MDK (Midkine), Macaca mulatta

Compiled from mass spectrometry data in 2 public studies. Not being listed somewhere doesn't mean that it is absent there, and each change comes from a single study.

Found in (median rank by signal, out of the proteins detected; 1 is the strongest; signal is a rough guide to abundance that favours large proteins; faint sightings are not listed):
pituitary gland [no. 570 of 7200 (1 study)]
seminal plasma [no. 540 of 1600 (1 study)]
ovary [no. 1000 of 4400 (1 study)]
fallopian tube [no. 3000 of 6400 (1 study)]
uterus [no. 3200 of 4800 (1 study)]